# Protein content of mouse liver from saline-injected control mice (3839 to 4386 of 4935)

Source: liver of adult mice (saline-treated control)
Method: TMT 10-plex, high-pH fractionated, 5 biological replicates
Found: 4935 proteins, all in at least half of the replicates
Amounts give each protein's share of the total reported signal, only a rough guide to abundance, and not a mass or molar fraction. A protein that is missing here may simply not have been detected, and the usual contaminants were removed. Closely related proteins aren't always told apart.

Symbol	Share (ppm)
Stard7	9.2
Wdtc1	9.2
Nectin3	9.1
Mthfd1l	9.1
Rdh13	9.1
Erbin	9.1
Stk16	9.1
Cnpy4	9.1
Sipa1l1	9.1
Oas1a	9.1
Tbk1	9
Aasdhppt	9
Adipor1	9
Ptp4a1	9
Ube4b	9
Atg4b	9
Mapkap1	9
Txnrd3	8.9
Mrpl32	8.9
Rmnd5a	8.9
Klhdc4	8.9
Psmg1	8.9
Arih2	8.9
Hsbp1	8.9
Clasp1	8.9
Rraga/Rragb	8.9
Cbfb	8.9
Abhd2	8.8
Apof	8.8
Mrpl22	8.8
Lnpep	8.8
Rtf1	8.8
Itgb2	8.8
Trmu	8.8
Nucb2	8.8
Mrpl51	8.8
Hmgcr	8.8
Sntb2	8.7
F11	8.7
Serpina10	8.7
Sos1	8.7
Synj1	8.7
Nedd4l	8.7
Rxra/Rxrg	8.7
Sema4a	8.7
Snx8	8.7
Actr1a	8.7
Snrpf	8.7
Bcas2	8.7
Ngef	8.6
Msi2	8.6
Gls	8.6
Fam241b	8.6
Crym	8.6
Igkv12-41	8.6
Nxf1	8.6
D8Ertd738e	8.6
Ube2j1	8.6
Ddx20	8.5
Vrk1	8.5
Aqp8	8.5
Sco2	8.5
Cda	8.4
Wdr48	8.4
Rab22a	8.4
Sfr1	8.4
Derl2	8.4
Bola2	8.4
Bak1	8.4
Mtmr1	8.4
Nek9	8.4
Qrsl1	8.4
Chmp7	8.4
Ahr	8.4
Man1b1	8.3
Dus3l	8.3
Smarcb1	8.3
Ttc4	8.3
Pofut1	8.3
Pih1d1	8.3
Paxbp1	8.3
Pard3	8.3
Arpin	8.2
Srbd1	8.2
Il6st	8.2
Ciao2b	8.2
Csnk1g2/Csnk1g3/Csnk1g1	8.2
Prxl2b	8.2
Irgq	8.2
Fbxo4	8.2
Gpcpd1	8.2
Stx16	8.1
Csrp2	8.1
Ltf	8.1
Bag1	8.1
Cdc26	8.1
Slc27a1	8.1
Cnot10	8.1
Ccdc43	8.1
C1qb	8.1
Ybx3	8.1
Siglec1	8.1
Proc	8.1
Carnmt1	8.1
Map7d1	8.1
Tmcc1	8
Exosc6	8
Trappc4	8
Rcbtb2	8
Me2	8
Wdr5	8
Gemin5	8
Rrp12	8
F8a1	8
Map3k5	8
Tdrkh	8
Dis3l2	8
Hspa12a	8
Nup54	8
Fpgs	7.9
Pdcd2	7.9
Tm9sf1	7.9
Vamp5	7.9
Rint1	7.9
Armc6	7.9
Mapre2	7.9
Cdc42bpg	7.9
Npc2	7.9
Ints3	7.9
Acot11	7.8
Vipas39	7.8
Gltp	7.8
Psmf1	7.8
Fbxo3	7.8
Iqsec1	7.8
Fen1	7.7
Dohh	7.7
Comtd1	7.7
Plxnb1	7.7
Map2k6	7.7
Uba3	7.7
Mtfmt	7.7
Hdac2	7.7
Actr10	7.7
Arhgef10l	7.7
Cebpb	7.7
Ints12	7.6
Rnf25	7.6
F13a1	7.6
Nrbf2	7.6
Nisch	7.6
Stk10	7.6
Tcn2	7.6
Kti12	7.6
Sil1	7.6
Cd300lg	7.6
Atp9b	7.6
Akap8l	7.6
Ube2o	7.5
Alg11	7.5
Glmn	7.5
Abcc9	7.5
Nrbp1	7.5
Icmt	7.5
Rabgef1	7.5
Rbm42	7.5
Pgpep1	7.4
Jak1	7.4
Ints1	7.4
Poglut1	7.4
Gab1	7.4
Tmem126b	7.4
H2-Q7/H2-Q9	7.4
Smyd5	7.4
Cobl	7.4
Mkrn2	7.4
Plcb1	7.4
Xab2	7.4
Uvrag	7.4
Ankle2	7.4
Wdr12	7.4
Prox1	7.3
Chn2	7.3
Asap1	7.3
Hpn	7.3
Mff	7.3
Slc47a1	7.3
Slc7a6os	7.3
Pggt1b	7.3
Stk4	7.3
Tprkb	7.3
Eepd1	7.3
Rmc1	7.3
Lamc1	7.3
Foxred1	7.3
Cdkal1	7.2
Fxr2	7.2
Naa35	7.2
Pwp1	7.2
Rpap3	7.2
S100a8	7.2
Anxa13	7.2
Tmem9b	7.2
Thoc6	7.2
Rbbp5	7.2
Mrto4	7.2
Tgtp1/Tgtp2	7.2
Mbd2	7.1
Diablo	7.1
Lsm8	7.1
Fnbp1	7.1
Lrrc8a	7.1
Pigs	7.1
Cdc37l1	7.1
Rasa3	7.1
Myof	7.1
Pgap1	7.1
Rnf123	7.1
Appl2	7
Irs1	7
Tmem115	7
Dnajc22	7
Arrb2	7
Ccdc167	7
Vps37a	7
Tyms	6.9
Sptlc1	6.9
St3gal4	6.9
Ubxn7	6.9
Ate1	6.9
Tgfbrap1	6.9
Cux1	6.9
Rps6ka4	6.9
Polr2d	6.9
Gtf2f1	6.9
Vrk3	6.9
Ilvbl	6.9
Stx2	6.9
Ppp2r5c	6.8
Luzp1	6.8
Dnajc16	6.8
Ccdc9	6.8
Pak1ip1	6.8
Golga1	6.8
Stag1	6.8
Cmc2	6.8
Plscr2	6.8
Trafd1	6.8
Dmac2l	6.8
Abracl	6.8
Ilrun	6.8
Rwdd1	6.7
Pkn1	6.7
Mul1	6.7
Vps37b	6.7
Slc12a4/Slc12a6	6.7
Rbm28	6.7
Smap	6.7
Ccdc91	6.7
Atxn3	6.7
Pfn2	6.6
Nudt3	6.6
Gatad2a	6.6
Alg3	6.6
Zhx1	6.6
Cnot9	6.6
Chchd4	6.6
Snapin	6.6
Paf1	6.6
Pja1	6.6
Grk2/Grk3	6.6
Hycc1	6.6
Gnpat	6.6
Smndc1	6.5
Renbp	6.5
Srxn1	6.5
Noc2l	6.5
Trappc13	6.5
Kdm1a	6.5
Camk2d	6.5
Rpe	6.5
Luc7l	6.5
Mrps24	6.5
Eif2b2	6.5
Nop14	6.5
Glipr2	6.5
Crlf3	6.5
Ntpcr	6.4
Colec12	6.4
Prpf38b	6.4
Smarce1	6.4
Ctdsp1	6.4
Klc1	6.4
Vps26c	6.4
Cd44	6.4
Hnf1a	6.4
Atp2b4	6.4
Scyl1	6.4
Bicd2	6.3
Rbm4	6.3
Nrbp2	6.3
Xrn1	6.3
Lrrc57	6.3
Ndst1	6.3
Vps8	6.3
Hdac10	6.3
Pus1	6.2
Tom1l1	6.2
Rragc/Rragd	6.2
Chuk	6.2
Rbpms2	6.2
Cpne2	6.2
Cpsf3	6.2
P4ha1	6.2
Armc8	6.2
Stambp	6.2
Bloc1s2	6.2
Mical3	6.1
Myd88	6.1
Skt	6.1
Galc	6.1
Cdk7	6.1
Dnajc24	6.1
Vps39	6.1
Myo5b	6.1
Ctu2	6.1
Gsk3a	6
Esrra	6
Pigk	6
Dock1	6
Efnb1	6
Adap2	6
Borcs5	6
Papola	6
Grwd1	6
C1rb/C1ra	6
Ubac1	6
Gpx3	6
Pdcl	5.9
Smpd4	5.9
Gtf2b	5.9
Camk2g	5.9
Tom1l2	5.9
Tmem126a	5.9
Dennd2b	5.9
Prmt3	5.9
Mtrfr	5.9
Trappc1	5.9
Anp32e	5.9
Agap3	5.9
Cirbp	5.8
Bhmt2	5.8
Uros	5.8
Nes	5.8
Met	5.8
Top3b	5.8
Cpn1	5.8
Tmx4	5.8
Coa6	5.8
RtcA	5.8
Zcchc8	5.8
Bin2	5.8
Ralbp1	5.7
Fhod1	5.7
Tyw1	5.7
Herpud1	5.7
Naa38	5.7
Icam2	5.7
Ftsj3	5.7
Hspa2	5.7
Rps6ka3	5.7
Tbce	5.7
Pstk	5.7
Lipc	5.7
Dnaja4	5.7
Dnajc21	5.6
Siae	5.6
Wdfy3	5.6
Creb1/Atf1	5.6
Rab17	5.6
Stub1	5.6
Ncf1	5.6
Cstf2t	5.6
Mlkl	5.6
Trim56	5.6
Mrps2	5.6
Arhgef40	5.6
Rabl6	5.5
Acsl3	5.5
Lemd3	5.5
Micu2	5.5
Sh3bp2	5.5
Rab13	5.5
Wdr81	5.5
Phlda1	5.5
Vps33b	5.5
Dis3l	5.5
Fam50a	5.5
Osbpl2	5.5
Mcm3	5.5
Nol6	5.5
Inpp5k	5.4
Rabepk	5.4
Trim47	5.4
Upp1	5.4
Sparc	5.4
Rfc1	5.4
Ercc3	5.4
Fra10ac1	5.4
Gtf2a2/Ankrd11	5.4
Wapl	5.4
Nos3	5.4
Znf593	5.3
Shfl	5.3
Tp53bp1	5.3
Cc2d1b	5.3
Lamb1	5.3
Becn1	5.3
Exosc8	5.3
Fgl1	5.3
Rin3	5.3
Ncoa2	5.3
Alg10b	5.3
Yipf4	5.3
Nat9	5.3
Stk25	5.3
Map1s	5.3
Akt1	5.3
Dgat2	5.2
Ncor1	5.2
Pyhin1	5.2
Gimd1	5.2
Limd2	5.2
Mtfr1	5.2
Parn	5.2
Pnpla7	5.2
Tfip11	5.2
Aftph	5.2
Erc2	5.2
Arl2	5.2
Pum1	5.1
Dip2b	5.1
Rcc1l	5.1
Fcsk	5.1
Rbm22	5.1
Mrps18b	5.1
Ntmt1	5.1
Nudcd3	5.1
N4bp2l1	5.1
Gpkow	5.1
Alkbh5	5
Elp5	5
Lipt2	5
Rab3ip	5
Pltp	5
Mxra7	5
Rex1bd	5
Pck2	5
Cemip2	5
Stim2	5
Selenoi	5
Ilkap	5
Cpsf7	5
Enpp6	4.9
Adgrl2	4.9
Trim12a	4.9
Ythdf1	4.9
Nostrin	4.9
Gga2	4.9
Srpk1	4.8
Mpo	4.8
Wipf1	4.8
Gpat3	4.8
Rngtt	4.8
Wdr45	4.8
Twf2	4.8
Ccnk	4.8
Ppp1r8	4.8
Esam	4.8
Sdr42e1	4.7
Impa2	4.7
Cfi	4.7
Usp8	4.7
Tigar	4.7
Fhl1	4.7
Tmem63b	4.7
Mme	4.7
Bag4	4.7
Pi4kb	4.7
Plxnc1	4.7
Mier1	4.7
Enoph1	4.7
Ubp1	4.7
Arhgap25	4.7
Sh3d19	4.7
Pgam2	4.7
Fam98b	4.7
Vcam1	4.7
Qki	4.6
Epb41l1	4.6
Nxt2	4.6
Foxk1/Foxk2	4.6
Mtg1	4.6
Limd1	4.6
Tmem245	4.6
Xiap	4.6
Bckdk	4.6
Neu1	4.6
Mcm7	4.6
Vps53	4.6
Phospho2	4.6
Nol7	4.6
Cwc25	4.6
Nhsl3	4.6
Utp15	4.5
Abhd5	4.5
Qsox1	4.5
Akap8	4.5
Lrrc41	4.5
Capn5	4.5
Pdzd8	4.5
Eif4ebp2	4.5
Ankrd28	4.5
Aqr	4.5
Ncald	4.5
Hsdl1	4.5
Rab30	4.5
Kiaa0319l	4.4
Ttc33	4.4
Tdp2	4.4
Snx30	4.4
Cpeb2/Cpeb3	4.4
Gnl2	4.4
Khdrbs3	4.4
Nup88	4.4
Clptm1l	4.4
Trim2	4.4
Vma22	4.4
Map3k2	4.4
Scyl3	4.4
Uqcc5	4.4
Arl6ip4	4.4
Spg21	4.4
Rnase4	4.3
F13b	4.3
Vps51	4.3
Egln1	4.3
Borcs6	4.3